## Hmga1 (High mobility group protein HMG-I/HMG-Y), Mus musculus (entries 1 to 244 of 489)

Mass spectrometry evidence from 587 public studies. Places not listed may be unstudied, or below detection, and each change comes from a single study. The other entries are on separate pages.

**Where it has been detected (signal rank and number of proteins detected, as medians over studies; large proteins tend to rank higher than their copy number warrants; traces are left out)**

pancreatic cancer cells | #100 of 7100 (1 study)
small cell lung cancer cells | #180 of 5700 (1 study)
tenocytes | #210 of 6200 (1 study)
microglia | #220 of 6000 (9 studies, middle half 100 to 1300)
hematopoietic progenitor cells | #240 of 6600 (1 study)
B cells | #230 of 6000 (3 studies, 230 to 3100)
RIL-175 cells | #130 of 1900 (1 study)
rod photoreceptors | #100 of 1100 (1 study)
primary myoblasts | #210 of 4100 (1 study)
CGR8 cells | #260 of 6000 (1 study)
neural retina | #270 of 6200 (2 studies, 110 to 420)
renal proximal tubule cells | #160 of 2000 (1 study)
cone photoreceptors | #120 of 1100 (1 study)
naive CD8+ T cells | #250 of 4700 (2 studies, 200 to 290)
C2C12 cells | #320 of 7200 (1 study)
spleen B cells | #300 of 5900 (2 studies, 290 to 320)
cultured microglia | #350 of 7000 (1 study)
AML cells | #330 of 5600 (1 study)
lung adenocarcinoma cells | #330 of 5500 (1 study)
forebrain excitatory neurons | #320 of 4700 (1 study)
RAW264.7 cells (Mus musculus with Streptococcus suis) | #240 of 2800 (1 study)
BV-2 cells | #360 of 6000 (5 studies, 110 to 520)
liver-recruited macrophages | #320 of 4600 (1 study)
leukemia stem cells | #380 of 6100 (2 studies, 360 to 390)
retina | #270 of 3000 (15 studies, middle half 240 to 600)
marginal zone B cells | #340 of 4900 (1 study)
cancer-associated fibroblasts | #370 of 5500 (1 study)
splenic marginal zone B cells | #350 of 4900 (1 study)
BMA3.1A7 cells | #400 of 5500 (1 study)
liver sinusoidal endothelial cells | #440 of 6500 (1 study)
kidney glomerulus | #520 of 8800 (1 study)
gonadal white adipocytes | #560 of 7600 (1 study)
NIH-3T3 cells | #460 of 4900 (7 studies, 180 to 2300)
bEnd.3 cells | #560 of 5300 (2 studies, 530 to 580)
mammary xenograft tumor (Homo sapiens with Mus musculus) | #690 of 8100 (1 study)
mast cells | #630 of 6600 (1 study)
splenic red pulp macrophages | #620 of 6400 (1 study)
kidney abscess (Mus musculus with Staphylococcus aureus) | #360 of 2100 (1 study)
spermatocytes | #660 of 7000 (1 study)
head | #600 of 5800 (1 study)
blood basophils | #480 of 3700 (1 study)
astrocytes | #670 of 6800 (2 studies, 390 to 950)
lens | #450 of 3100 (2 studies, 400 to 510)
Neuro-2a cells | #680 of 6900 (3 studies, 600 to 880)
MEF cells | #590 of 5100 (1 study)
intestine | #780 of 7600 (3 studies, 560 to 1100)
skin fibroblasts | #660 of 5400 (1 study)
fetal liver HSPCs | #550 of 3800 (1 study)
round spermatids | #710 of 6100 (2 studies, 580 to 840)
spinal cord stem cell cultures | #650 of 4900 (1 study)
mesangial cells | #550 of 3500 (1 study)
J774A.1 cells | #730 of 5900 (1 study)
ML-1 cells | #810 of 7000 (1 study)
pancreatic epithelial cells | #710 of 5400 (1 study)
embryonic fibroblasts | #670 of 4800 (24 studies, middle half 310 to 1600)
natural killer cells | #660 of 4600 (1 study)
B16-F10 cells | #850 of 7400 (1 study)
LLC cells | #730 of 5500 (1 study)
pancreatic cancer organoids | #720 of 5100 (1 study)
intestinal organoids | #680 of 4600 (3 studies, 600 to 940)
CD8+ T cells | #820 of 6600 (13 studies, middle half 700 to 1600)
blood progenitor cells | #920 of 8300 (1 study)
cornea | #350 of 1100 (1 study)
posterior presomitic mesoderm | #900 of 7400 (1 study)
T cells | #760 of 5100 (4 studies, 430 to 1900)
induced regulatory T cells | #650 of 3800 (1 study)
glomerular endothelial cells | #680 of 4000 (1 study)
pulmonary artery smooth muscle cells | #510 of 2200 (1 study)
peritoneal macrophages | #890 of 6800 (1 study)
AML12 cells | #810 of 5600 (2 studies, 670 to 960)
GT1-7 cells | #700 of 4200 (1 study)
Paneth cells (Mus musculus with Salmonella enterica) | #740 of 4600 (1 study)
Paneth cells | #760 of 4600 (1 study)
RAW264.7 cells | #700 of 3800 (6 studies, 510 to 1200)
lineage-negative bone marrow cells | #740 of 4000 (1 study)
bone marrow pro/pre-B cells | #760 of 4200 (1 study)
hepatocytes | #960 of 6600 (3 studies, 530 to 2100)
sublingual gland | #740 of 3900 (1 study)
CLU177 cells | #770 of 4100 (1 study)
macrophages | #900 of 5500 (2 studies, 660 to 1100)
fibroblasts | #970 of 6400 (2 studies, 670 to 1300)
neural progenitor cells | #830 of 4600 (2 studies, 100 to 1600)
intestinal juice | #230 of 360 (1 study)
glomeruli | #1200 of 9700 (1 study)
bone marrow-derived macrophages (Mus musculus with Mycobacterium avium) | #570 of 2100 (1 study)
immortalized bone marrow-derived macrophages | #830 of 4400 (5 studies, 550 to 2600)
Hoxb8 progenitor cells | #870 of 4800 (1 study)
hypothalamus | #1100 of 7100 (3 studies, 770 to 1500)
KP-1 cells | #780 of 3600 (1 study)
anterior presomitic mesoderm | #1100 of 7500 (1 study)
hepatoma cells | #1200 of 8600 (1 study)
abscess interface (Mus musculus with Staphylococcus aureus) | #610 of 2200 (1 study)
inhibitory forebrain neurons | #800 of 3800 (1 study)
muscle stem cells | #1000 of 5900 (2 studies, 110 to 1900)
embryonic stem cells | #920 of 4900 (24 studies, middle half 560 to 1400)
cardiac endothelial cells | #610 of 2100 (1 study)
ileum | #810 of 3800 (2 studies, 660 to 970)
muscle-tendon junction | #770 of 3400 (1 study)
peritoneal exudate cells | #910 of 4700 (1 study)
colon epithelial cells | #1000 of 5800 (4 studies, 720 to 2100)
kidney cortex | #560 of 1800 (1 study)
bone marrow-derived macrophages | #880 of 4300 (12 studies, middle half 610 to 1900)
bone marrow | #1000 of 5700 (2 studies, 950 to 1100)
colon enterocytes | #530 of 1500 (1 study)
kidney medullary cells | #890 of 4200 (1 study)
somites | #1200 of 7500 (1 study)
colon (Mus musculus with Citrobacter rodentium) | #940 of 4700 (1 study)
pluripotent stem cells | #1200 of 7000 (1 study)
tendon | #830 of 3600 (1 study)
oocytes | #950 of 4700 (2 studies, 730 to 1200)
primary neurons | #1300 of 9200 (1 study)
pericytes | #990 of 5000 (1 study)
colon crypt stem cells | #560 of 1600 (1 study)
cortical GFP-negative cells | #900 of 3900 (2 studies, 410 to 1400)
bone marrow monocytes | #930 of 4100 (1 study)
orthotopic ovarian tumor | #450 of 930 (1 study)
colon secretory progenitor cells | #490 of 1100 (1 study)
cerebellum | #1000 of 4800 (10 studies, middle half 730 to 1400)
submandibular gland | #920 of 3900 (1 study)
spleen | #1300 of 6800 (10 studies, middle half 500 to 1600)
osteoclasts | #900 of 3400 (1 study)
spermatogonia | #1200 of 5900 (2 studies, 1100 to 1300)
CD4+ T cells | #1300 of 6600 (8 studies, middle half 750 to 1600)
gastruloids | #1100 of 5000 (1 study)
monocytic MDSCs | #670 of 1900 (1 study)
cardiac outflow tract | #1300 of 6200 (1 study)
proximal colon | #1200 of 5900 (1 study)
colon epithelium (Mus musculus with Citrobacter rodentium) | #1300 of 6300 (1 study)
bone marrow-derived dendritic cells | #920 of 3200 (1 study)
testis | #1400 of 7200 (6 studies, 540 to 2800)
KPK cells | #1000 of 3700 (1 study)
colon absorptive progenitor cells | #670 of 1600 (1 study)
lung | #1200 of 5400 (14 studies, middle half 1100 to 2000)
spinal cord | #950 of 3300 (3 studies, 950 to 1800)
hematopoietic stem cells | #650 of 1500 (3 studies, 220 to 810)
Hoxb8-FL cells | #860 of 2600 (1 study)
pancreatic islets | #1300 of 5700 (6 studies, 710 to 1900)
Ba/F3 cells | #1100 of 4300 (2 studies, 620 to 1600)
soleus muscle | #1200 of 4800 (5 studies, 840 to 2500)
distal colon | #1300 of 6000 (1 study)
forebrain | #1500 of 7600 (1 study)
thymus | #1500 of 7900 (2 studies, 720 to 2300)
brain endothelial cells | #1200 of 4300 (5 studies, 270 to 1900)
kidney tubules | #1400 of 6100 (2 studies, 1200 to 1600)
lung neutrophils | #1100 of 4000 (2 studies, 1100 to 1200)
colon tuft cells | #530 of 830 (1 study)
primary hepatocytes | #1300 of 4900 (2 studies, 560 to 2100)
brainstem | #1300 of 5000 (2 studies, 990 to 1600)
small intestine | #1500 of 6000 (2 studies, 1000 to 1900)
mIMCD-3 cells | #1300 of 4700 (1 study)
neuroblastoma tumor | #1700 of 8200 (2 studies, 1300 to 2100)
activated B cells | #1700 of 7800 (2 studies, 660 to 2800)
large intestine | #1700 of 7300 (1 study)
aorta | #1300 of 4400 (3 studies, 1200 to 2500)
muscle | #1200 of 3500 (1 study)
cortex | #820 of 1600 (2 studies, 290 to 1300)
glomerulus | #1300 of 4200 (3 studies, 690 to 2000)
jejunum | #1700 of 6700 (2 studies, 1600 to 1700)
heart left ventricle | #1400 of 4600 (4 studies, 720 to 2400)
kidney | #1700 of 6200 (12 studies, middle half 1200 to 2500)
synovial fluid | #930 of 2000 (1 study)
superior mesenteric artery | #1000 of 2400 (1 study)
EpH4 cells | #900 of 1800 (1 study)
pre-B cells | #1200 of 3000 (2 studies, 650 to 1700)
Pfa1 cells | #1400 of 4100 (1 study)
forepaw | #910 of 1800 (1 study)
CT26 cells | #1000 of 2100 (1 study)
thoracic aorta | #2000 of 7900 (1 study)
Th17 cells | #1500 of 4600 (2 studies, 1300 to 1700)
lung tumor | #1600 of 5000 (2 studies, 940 to 2200)
quadriceps muscle | #1400 of 3700 (2 studies, 1300 to 1400)
bone marrow neutrophils | #1400 of 4000 (3 studies, 540 to 2700)
cecum | #1500 of 4200 (1 study)
cardiomyocytes | #1700 of 5800 (2 studies, 1000 to 2400)
cortical cultures | #1200 of 2700 (2 studies, 200 to 2100)
Th2 cells | #1900 of 7200 (2 studies, 1200 to 2700)
epididymal white adipose tissue | #1600 of 4800 (3 studies, 1400 to 2700)
striatum | #1900 of 6500 (5 studies, 1800 to 3900)
circle of Willis | #1500 of 4000 (1 study)
cytotoxic T cells | #2000 of 6600 (5 studies, 1000 to 4000)
alveolar type 2 cells | #1500 of 3700 (1 study)
visceral adipose tissue | #1900 of 6300 (2 studies, 1500 to 2400)
skeletal muscle | #1700 of 5200 (4 studies, 890 to 5200)
cultured hippocampal neurons | #1600 of 4400 (1 study)
reprogrammed hepatocytes | #1500 of 3800 (1 study)
peritoneal mast cells | #1700 of 4700 (1 study)
small intestine epithelium | #1600 of 4200 (2 studies, 1500 to 1700)
heart | #1600 of 4300 (22 studies, middle half 1100 to 1800)
LSK hematopoietic stem and progenitor cells | #970 of 1500 (1 study)
podocytes | #1800 of 5500 (2 studies, 1500 to 2200)
B16 cells | #1900 of 5600 (1 study)
cortical projection neurons | #970 of 1400 (1 study)
lymph node T cells | #2200 of 7000 (1 study)
brain | #2000 of 6000 (25 studies, middle half 1700 to 2700)
granulosa cells | #1500 of 3200 (1 study)
alveolar macrophages | #1700 of 4000 (1 study)
left ventricle | #1900 of 4900 (3 studies, 760 to 1900)
pancreas | #2300 of 7400 (2 studies, 1500 to 3100)
IMG microglial cells | #2400 of 7700 (2 studies, 1800 to 3000)
olfactory bulb | #1600 of 3600 (3 studies, 1500 to 1700)
Pfa1 embryonic fibroblasts | #1400 of 2800 (1 study)
right atrium | #2000 of 5500 (2 studies, 1700 to 2400)
naive CD4+ T cells | #1700 of 3800 (3 studies, 550 to 1800)
prefrontal cortex | #2100 of 5600 (4 studies, 1300 to 4100)
subcutaneous white adipose tissue | #2300 of 7100 (2 studies, 2200 to 2400)
muscle satellite cells | #1400 of 2700 (1 study)
cortical neurons | #2100 of 5500 (5 studies, 520 to 4700)
reticulocytes | #1200 of 1900 (1 study)
colon | #1900 of 4400 (8 studies, middle half 1600 to 2000)
frontal cortex | #2100 of 5400 (2 studies, 1700 to 2400)
left atrium | #2100 of 5300 (2 studies, 1900 to 2300)
paw skin | #2400 of 6900 (2 studies, 2000 to 2800)
embryo | #2100 of 5400 (2 studies, 770 to 3500)
lung tumor-derived cells | #1200 of 1800 (1 study)
Hoxb8-derived neutrophils | #1800 of 3900 (1 study)
hippocampal graft (Homo sapiens with Mus musculus) | #2600 of 7600 (1 study)
right ventricle | #2100 of 5000 (2 studies, 2000 to 2300)
gonadal adipose tissue | #2400 of 6400 (1 study)
3T3-L1 adipocytes | #1400 of 2200 (1 study)
gastric epithelial cells | #2000 of 4400 (1 study)
MutuDC cells | #2500 of 6400 (1 study)
Hoxb8-derived macrophages | #2000 of 4300 (1 study)
thalamus | #2900 of 8800 (1 study)
preosteoclasts | #2300 of 5600 (1 study)
tibialis anterior muscle | #1700 of 3000 (1 study)
spinal cord neural stem cells | #2300 of 5400 (1 study)
brown adipose tissue | #2300 of 5300 (6 studies, 1700 to 3800)
spinal cord macrophages | #2900 of 8400 (1 study)
intestinal epithelial cells | #2700 of 7300 (1 study)
cortical cultures (Mus musculus with Human alphaherpesvirus 1) | #2000 of 4100 (1 study)
bone marrow inflammatory monocytes | #2600 of 6700 (1 study)
liver | #2400 of 5500 (55 studies, middle half 1500 to 3000)
hippocampus | #2500 of 5800 (15 studies, middle half 1800 to 3100)
γδT17 cells | #2500 of 6100 (1 study)
cortical astrocytes | #2700 of 6500 (1 study)
blood myeloid cells | #2500 of 6000 (1 study)
gastrocnemius muscle | #2200 of 4700 (2 studies, 2000 to 2500)
hippocampal neurons | #3000 of 8000 (1 study)
subcutaneous adipose tissue | #2600 of 6200 (2 studies, 1600 to 3700)
ventral tegmental area | #1900 of 3200 (1 study)
activated splenocytes | #2400 of 5000 (1 study)
spleen T cells | #2100 of 3300 (1 study)
Y1 cells | #2200 of 3400 (1 study)
full-grown oocytes | #2200 of 3400 (1 study)